DOK7 Protein Dok-7, Homo sapiens

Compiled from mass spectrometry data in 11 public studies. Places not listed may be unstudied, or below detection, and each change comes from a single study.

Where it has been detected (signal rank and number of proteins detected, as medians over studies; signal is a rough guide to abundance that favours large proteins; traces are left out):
- left ventricle — no. 3000 of 6700 (2 studies)
- interventricular septum — no. 3300 of 5400 (1 study)
- myocardium — no. 3800 of 6000 (1 study)

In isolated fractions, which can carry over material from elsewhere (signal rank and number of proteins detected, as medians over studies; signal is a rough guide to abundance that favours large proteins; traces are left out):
- angular gyrus, sarkosyl-insoluble fraction — no. 780 of 4000 (1 study)

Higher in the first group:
- differentiation day 3 (72 h) vs proliferating myoblasts (day -1) — immortalized human KM155C25 skeletal muscle satellite cells — 1.5-fold (n=3)
- differentiation day 4 (96 h) vs proliferating myoblasts (day -1) — immortalized human KM155C25 skeletal muscle satellite cells — 1.5-fold (n=3)

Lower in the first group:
- gefitinib (48 h) vs untreated, both with control siRNA — human A431 epidermoid carcinoma cells — 1.4-fold (n=3)
- invasive carcinoma vs FOXJ1-negative epithelium — laser-microdissected epithelial cells from human fallopian tube lesions and high-grade serous carcinoma — 1.7-fold (n=6)
- long-term estrogen-deprived (LTED) vs parental, both serum-starved and unstimulated — human MCF7 breast cancer cells — quantified only in parental 0 min (n=3)
- tamoxifen-resistant (TAMR) vs parental, both serum-starved and unstimulated — human MCF7 breast cancer cells — quantified only in parental 0 min (n=3)
- long-term estrogen-deprived (LTED) cells in their own estrogen-free medium vs parental cells in normal medium — human MCF7 breast cancer cells — quantified only in parental (n=3)
- tamoxifen-resistant (TAMR) cells with 4-hydroxytamoxifen vs parental cells in normal medium — human MCF7 breast cancer cells — quantified only in parental (n=3)
- SW620 vs SW480 cells — human SW620 colorectal adenocarcinoma cells vs human SW480 colorectal adenocarcinoma cells — 1.6-fold (n=3)

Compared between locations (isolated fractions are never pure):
- FOXJ1-positive vs FOXJ1-negative epithelium — laser-microdissected epithelial cells from human fallopian tube lesions and high-grade serous carcinoma — 2.6-fold lower (n=25)

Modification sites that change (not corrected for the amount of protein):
- S419 phosphorylation (Q18PE1): nifedipine vs DMSO control — human cardiac organoids derived from pluripotent stem cells in culture — 11-fold higher (n=4)
- S419 phosphorylation (Q18PE1): long-term estrogen-deprived (LTED) vs parental, both serum-starved and unstimulated — human MCF7 breast cancer cells — 25-fold lower (n=3)